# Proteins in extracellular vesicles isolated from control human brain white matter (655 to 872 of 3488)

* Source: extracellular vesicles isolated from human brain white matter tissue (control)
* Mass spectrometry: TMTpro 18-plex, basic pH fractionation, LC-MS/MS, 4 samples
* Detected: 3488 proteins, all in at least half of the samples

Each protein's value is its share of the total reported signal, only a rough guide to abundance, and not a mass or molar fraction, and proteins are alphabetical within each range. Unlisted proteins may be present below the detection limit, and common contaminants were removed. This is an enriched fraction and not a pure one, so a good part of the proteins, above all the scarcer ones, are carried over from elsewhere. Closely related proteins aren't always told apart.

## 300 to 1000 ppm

| gene | protein name | usual location |
| --- | --- | --- |
| ACAN | Aggrecan core protein |  |
| BRK1 | Protein BRICK1 | cytoplasm and cytoskeleton |
| BSG | Basigin |  |
| CAB39 | Calcium-binding protein 39 | cytoplasm |
| CARMIL1 | F-actin-uncapping protein LRRC16A | cytoplasm and cytoskeleton |
| CASK | Peripheral plasma membrane protein CASK | nucleus and cytoplasm |
| CDH2 | Cadherin-2 | cell membrane and sarcolemma |
| CKAP5 | Cytoskeleton-associated protein 5 | cytoplasm and cytoskeleton |
| CLIC4 | Chloride intracellular channel protein 4 | cytoplasm and cytoskeleton |
| DNAJC6 | Auxilin | cytoplasmic vesicle and clathrin-coated vesicle |
| DSTN | Destrin |  |
| FBXO2 | F-box only protein 2 | cytoplasm and microsome membrane |
| GANAB | Neutral alpha-glucosidase AB | endoplasmic reticulum and Golgi |
| GLTP | Glycolipid transfer protein | cytoplasm |
| GPD1L | Glycerol-3-phosphate dehydrogenase 1-like protein | cytoplasm |
| GPX1 | Glutathione peroxidase |  |
| GRB2 | Growth factor receptor-bound protein 2 | nucleus and cytoplasm |
| KPNB1 | Importin subunit beta-1 | cytoplasm and nucleus |
| LASP1 | LIM and SH3 domain protein 1 | cytoplasm and cell cortex |
| MBLAC2 | Acyl-coenzyme A thioesterase MBLAC2 | endoplasmic reticulum and cell membrane |
| MYO5A | Unconventional myosin-Va |  |
| NARS1 | Asparagine--tRNA ligase, cytoplasmic | cytoplasm |
| PABPC1 | Polyadenylate-binding protein 1 |  |
| PLIN3 | Perilipin-3 | lipid droplet and endosome membrane |
| PREP | Prolyl endopeptidase | cytoplasm |
| PSMA4 | Proteasome subunit alpha type-4 | cytoplasm and nucleus |
| PTGFRN | Prostaglandin F2 receptor negative regulator | endoplasmic reticulum and Golgi |
| RAB8A | Ras-related protein Rab-8A | cell membrane and Golgi |
| SARS1 | Seryl-tRNA synthetase |  |
| SEPTIN4 | Septin-4 | cytoplasm and cell projection |
| SYT7 | Synaptotagmin-7 | cell membrane and presynaptic cell membrane |
| TPM3 | Tropomyosin alpha-3 chain |  |
| UQCRC1 | Cytochrome b-c1 complex subunit 1, mitochondrial | mitochondrion |

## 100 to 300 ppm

| symbol | protein name | usual location |
| --- | --- | --- |
| ACAT2 | Acetyl-CoA acetyltransferase, cytosolic | cytoplasm and cytosol |
| ACOT13 | Acyl-coenzyme A thioesterase 13 | cytoplasm and cytosol |
| ACYP2 | Acylphosphatase-2 |  |
| ADAM23 | Disintegrin and metalloproteinase domain-containing protein 23 |  |
| AGRN | Agrin | secreted and extracellular space |
| AHNAK2 | Protein AHNAK2 | nucleus |
| AKR7A2 | Aflatoxin B1 aldehyde reductase member 2 | mitochondrion and Golgi |
| AP2S1 | AP complex subunit sigma |  |
| ARF5 | ADP-ribosylation factor 5 | Golgi and cytoplasm |
| ARPC5L | Actin-related protein 2/3 complex subunit 5-like protein | cytoplasm and cytoskeleton |
| ASRGL1 | Isoaspartyl peptidase/L-asparaginase | cytoplasm |
| ASS1 | Argininosuccinate synthase | cytoplasm and cytosol |
| ATP2B3 | Plasma membrane calcium-transporting ATPase 3 | cell membrane and presynaptic cell membrane |
| ATP5PB | ATP synthase peripheral stalk subunit b, mitochondrial | mitochondrion |
| ATP5PO | ATP synthase peripheral stalk subunit OSCP, mitochondrial | mitochondrion |
| ATP6AP1 | V-type proton ATPase subunit S1 | endoplasmic reticulum and cytoplasmic vesicle |
| ATP9A | Probable phospholipid-transporting ATPase IIA | early endosome membrane and recycling endosome membrane |
| AUH | Methylglutaconyl-CoA hydratase, mitochondrial | mitochondrion |
| BPNT1 | 3'(2'),5'-bisphosphate nucleotidase 1 |  |
| CACYBP | Calcyclin-binding protein | nucleus and cytoplasm |
| CADM1 | Cell adhesion molecule 1 | cell membrane and synapse |
| CADPS | Calcium-dependent secretion activator 1 | synapse and cytoplasmic vesicle |
| CAMK2G | Calcium/calmodulin-dependent protein kinase |  |
| CAP2 | Adenylyl cyclase-associated protein 2 | cell membrane |
| CAPG | Macrophage-capping protein | nucleus and cytoplasm |
| CAPN2 | Calpain-2 catalytic subunit | cytoplasm and cell membrane |
| CARS1 | Cysteine--tRNA ligase, cytoplasmic | cytoplasm |
| CAT | Catalase | peroxisome |
| CD163 | Scavenger receptor cysteine-rich type 1 protein M130 |  |
| CD55 | Complement decay-accelerating factor |  |
| CHP1 | Calcineurin B homologous protein 1 | nucleus and cytoplasm |
| CLASP2 | CLIP-associating protein 2 |  |
| CLIP2 | CAP-Gly domain-containing linker protein 2 | cytoplasm and cytoskeleton |
| COL4A1 | Collagen alpha-1(IV) chain |  |
| COPS4 | COP9 signalosome complex subunit 4 | cytoplasm and nucleus |
| CPLX1 | Complexin-1 |  |
| CRTAC1 | Cartilage acidic protein 1 | secreted and extracellular space |
| CTBP1 | C-terminal-binding protein 1 | cytoplasm and nucleus |
| CTNND2 | Catenin delta-2 |  |
| CUL5 | Cullin-5 | nucleus |
| CYBB | NADPH oxidase 2 | cell membrane |
| DAG1 | Dystroglycan 1 | secreted and extracellular space |
| DCXR | L-xylulose reductase | membrane |
| DLG1 | Disks large homolog 1 |  |
| DNAJC5 | DnaJ homolog subfamily C member 5 | cytoplasm and cytosol |
| DNM2 | Dynamin-2 | cytoplasm and cytoskeleton |
| DNM3 | Dynamin-3 | cytoplasm and cytoskeleton |
| DSP | Desmoplakin | cell junction and desmosome |
| DYNLL1 | Dynein light chain 1, cytoplasmic | cytoplasm and cytoskeleton |
| ECHDC1 | Ethylmalonyl-CoA decarboxylase | cytoplasm and cytosol |
| EDIL3 | EGF-like repeat and discoidin I-like domain-containing protein 3 | secreted |
| EEF1B2 | Elongation factor 1-beta |  |
| EIF5A | Eukaryotic translation initiation factor 5A |  |
| ENDOD1 | Endonuclease domain-containing 1 protein | secreted |
| EPB42 | Protein 4.2 | cell membrane and cytoplasm |
| EPHA4 | Ephrin type-A receptor 4 | cell membrane and cell projection |
| EPRS1 | Bifunctional glutamate/proline--tRNA ligase | cytoplasm and cytosol |
| ERMN | Ermin | cytoplasm and cytoskeleton |
| FBN1 | Fibrillin-1 | secreted and extracellular space |
| FCGBP | IgGFc-binding protein | secreted |
| FHL1 | Four and a half LIM domains protein 1 |  |
| FLNB | Filamin-B | cytoplasm and cell cortex |
| FMNL2 | Formin-like protein 2 | cytoplasm |
| FN3K | Fructosamine-3-kinase |  |
| G6PD | Glucose-6-phosphate 1-dehydrogenase | cytoplasm and cytosol |
| GATD3B | Glutamine amidotransferase-like class 1 domain-containing protein 3B, mitochondrial |  |
| GJA1 | Gap junction alpha-1 protein | cell membrane and cell junction |
| GNB5 | Guanine nucleotide-binding protein subunit beta-5 | membrane |
| GNG5 | Guanine nucleotide-binding protein G(I)/G(S)/G(O) subunit gamma-5 | cell membrane |
| GPRIN1 | G protein-regulated inducer of neurite outgrowth 1 | cell membrane and cell projection |
| GSPT1 | Eukaryotic peptide chain release factor GTP-binding subunit ERF3A |  |
| GSR | Glutathione reductase, mitochondrial | mitochondrion and cytoplasm |
| H1-0 | Histone H1.0 | nucleus and chromosome |
| H2AC20 | Histone H2A type 2-C | nucleus and chromosome |
| H3-3A | Histone H3.3 | nucleus and chromosome |
| H3BN98 | 40S ribosomal protein S15a |  |
| HADH | Hydroxyacyl-coenzyme A dehydrogenase, mitochondrial | mitochondrion |
| HAGH | Hydroxyacylglutathione hydrolase, mitochondrial | mitochondrion and cytoplasm |
| HARS1 | Histidine--tRNA ligase, cytoplasmic |  |
| HDHD2 | Haloacid dehalogenase-like hydrolase domain-containing protein 2 |  |
| HINT3 | Adenosine 5'-monophosphoramidase HINT3 | cytoplasm and nucleus |
| HLA-DRA | HLA class II histocompatibility antigen, DR alpha chain | cell membrane and endoplasmic reticulum |
| HNRNPK | Heterogeneous nuclear ribonucleoprotein K | cytoplasm and nucleus |
| HPX | Hemopexin | secreted |
| HRAS | GTPase HRas | cell membrane and Golgi |
| HSD17B10 | 3-hydroxyacyl-CoA dehydrogenase type-2 | mitochondrion |
| HSPB1 | Heat shock protein beta-1 | cytoplasm and nucleus |
| IDH3B | Isocitrate dehydrogenase [NAD] subunit beta, mitochondrial | mitochondrion |
| IGLC2 | Immunoglobulin lambda constant 2 | secreted and cell membrane |
| ILF3 | Interleukin enhancer-binding factor 3 | nucleus and nucleolus |
| IQGAP1 | Ras GTPase-activating-like protein IQGAP1 | cell membrane and nucleus |
| ITGA2B | Integrin alpha-IIb | membrane |
| ITGAX | Integrin alpha-X | membrane |
| ITGB3 | Integrin beta-3 | cell membrane and cell projection |
| ITGB4 | Integrin beta-4 | cell membrane and cell junction |
| JAM2 | Junctional adhesion molecule B | cell membrane and cell junction |
| KCNAB2 | K(+) channel subunit beta-2 |  |
| KHSRP | Far upstream element-binding protein 2 | nucleus and cytoplasm |
| LAMP1 | Lysosome-associated membrane glycoprotein 1 | lysosome and endosome membrane |
| LMNA | Prelamin-A/C |  |
| LMNB2 | Lamin-B2 | nucleus |
| LTF | Lactotransferrin |  |
| MAPRE1 | Microtubule-associated protein RP/EB family member 1 | cytoplasm and cytoskeleton |
| MFGE8 | Lactadherin | membrane and secreted |
| MOXD1 | DBH-like monooxygenase protein 1 | endoplasmic reticulum |
| MPI | Mannose-6-phosphate isomerase | cytoplasm |
| MPO | Myeloperoxidase | lysosome |
| MT1E | Metallothionein-1E |  |
| MT3 | Metallothionein-3 |  |
| MYL6 | Myosin light polypeptide 6 |  |
| NADK2 | NAD kinase 2, mitochondrial | mitochondrion |
| NAXD | ATP-dependent (S)-NAD(P)H-hydrate dehydratase | mitochondrion |
| NAXE | NAD(P)H-hydrate epimerase | mitochondrion and secreted |
| NDRG4 | Protein NDRG4 | cytoplasm and cytosol |
| NDUFV1 | NADH dehydrogenase [ubiquinone] flavoprotein 1, mitochondrial |  |
| NEO1 | Neogenin | cell membrane |
| NIF3L1 | NIF3-like protein 1 | cytoplasm and nucleus |
| NIPSNAP2 | Protein NipSnap homolog 2 | mitochondrion |
| OLA1 | Obg-like ATPase 1 | cytoplasm and nucleus |
| OPALIN | Opalin | cell membrane |
| P2RX7 | P2X purinoceptor 7 | cell membrane |
| PCYOX1 | Prenylcysteine oxidase 1 | lysosome |
| PDIA4 | Protein disulfide-isomerase A4 | endoplasmic reticulum and melanosome |
| PDIA6 | Protein disulfide-isomerase A6 | endoplasmic reticulum and cell membrane |
| PDXK | Pyridoxal kinase | cytoplasm and cytosol |
| PHB1 | Prohibitin 1 | mitochondrion and nucleus |
| PLD3 | 5'-3' exonuclease PLD3 | endoplasmic reticulum and lysosome |
| PLEKHB1 | Pleckstrin homology domain-containing family B member 1 |  |
| PLLP | Plasmolipin | cell membrane and myelin membrane |
| PLXNA4 | Plexin-A4 | cell membrane |
| PPA1 | Inorganic pyrophosphatase | cytoplasm |
| PPM1A | Protein phosphatase 1A | nucleus and cytoplasm |
| PPP1CB | Serine/threonine-protein phosphatase PP1-beta catalytic subunit | cytoplasm and nucleus |
| PPP2CB | Serine/threonine-protein phosphatase 2A catalytic subunit beta isoform | cytoplasm and nucleus |
| PREPL | Prolyl endopeptidase-like | cytoplasm and cytosol |
| PRKAR2B | cAMP-dependent protein kinase type II-beta regulatory subunit | cytoplasm and cell membrane |
| PRKCSH | Glucosidase 2 subunit beta |  |
| PSMA7 | Proteasome subunit alpha type-7 | cytoplasm and nucleus |
| PSMB1 | Proteasome subunit beta type-1 | cytoplasm and nucleus |
| PSMB4 | Proteasome subunit beta type-4 | cytoplasm and nucleus |
| PSMC2 | 26S proteasome regulatory subunit 7 | cytoplasm |
| PSMC6 | 26S proteasome regulatory subunit 10B |  |
| PTGES3 | Prostaglandin E synthase 3 |  |
| PTGR1 | Prostaglandin reductase 1 | cytoplasm |
| PTPA | Serine/threonine-protein phosphatase 2A activator |  |
| PTPRD | Protein-tyrosine-phosphatase |  |
| PVALB | Parvalbumin alpha |  |
| QNG1 | Queuosine 5'-phosphate N-glycosylase/hydrolase |  |
| RAB18 | Ras-related protein Rab-18 | endoplasmic reticulum and Golgi |
| RAB5B | Ras-related protein Rab-5B | cell membrane and early endosome membrane |
| RACK1 | Small ribosomal subunit protein RACK1 | cell membrane and cytoplasm |
| RAP1B | Ras-related protein Rap-1b | cell membrane and cytoplasm |
| RIDA | 2-iminobutanoate/2-iminopropanoate deaminase | cytoplasm and nucleus |
| RNPEP | Aminopeptidase B |  |
| ROCK2 | Rho-associated protein kinase 2 | cytoplasm and cell membrane |
| RPLP0 | Large ribosomal subunit protein uL10 | nucleus and cytoplasm |
| RPS4X | Small ribosomal subunit protein eS4, X isoform | cytoplasm and nucleus |
| S100A11 | Protein S100-A11 | cytoplasm and nucleus |
| SBDS | Ribosome maturation protein SBDS | cytoplasm and nucleus |
| SCAMP5 | Secretory carrier-associated membrane protein 5 | cell membrane and Golgi |
| SCCPDH | Saccharopine dehydrogenase-like oxidoreductase |  |
| SDCBP | Syntenin-1 | cell junction and focal adhesion |
| SEPTIN8 | Septin-8 | cytoplasm and cytoskeleton |
| SGIP1 | SH3-containing GRB2-like protein 3-interacting protein 1 | membrane and clathrin-coated pit |
| SH3BGRL | Adapter SH3BGRL | cytoplasm and cytosol |
| SH3GLB2 | Endophilin-B2 |  |
| SLC12A5 | Solute carrier family 12 member 5 | cell membrane and cell projection |
| SLC4A4 | Electrogenic sodium bicarbonate cotransporter 1 | basolateral cell membrane and cell membrane |
| SLC6A1 | Transporter |  |
| SLC8A2 | Sodium/calcium exchanger 2 | cell membrane and basolateral cell membrane |
| STX7 | Syntaxin-7 | early endosome membrane |
| SV2B | Synaptic vesicle glycoprotein 2B | cytoplasmic vesicle and secretory vesicle |
| TARS1 | Threonine--tRNA ligase 1, cytoplasmic | cytoplasm |
| TBC1D24 | TBC1 domain family member 24 | cell membrane and cytoplasm |
| TKFC | Triokinase/FMN cyclase |  |
| TOM1L2 | TOM1-like protein 2 |  |
| TPD52 | Tumor protein D52 |  |
| TSN | Translin | cytoplasm and nucleus |
| UBE2O | (E3-independent) E2 ubiquitin-conjugating enzyme | cytoplasm and nucleus |
| VARS1 | Valine--tRNA ligase |  |
| WASF1 | Actin-binding protein WASF1 | cytoplasm and cytoskeleton |
| XPNPEP1 | Xaa-Pro aminopeptidase 1 | cytoplasm and cytosol |
| XRCC6 | X-ray repair cross-complementing protein 6 | nucleus and chromosome |
| YARS1 | Tyrosine--tRNA ligase, cytoplasmic | cytoplasm and nucleus |
| YWHAB | 14-3-3 protein beta/alpha | cytoplasm and melanosome |